## PC 28:4_28:4

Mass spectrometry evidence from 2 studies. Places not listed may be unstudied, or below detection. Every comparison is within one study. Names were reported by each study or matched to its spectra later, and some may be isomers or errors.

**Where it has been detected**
• pons (Mus musculus): 2 studies
• thalamus (Mus musculus): 2 studies
• midbrain (Mus musculus): 1 study
• olfactory bulb (Mus musculus): 1 study
• basal ganglia (Mus musculus): 1 study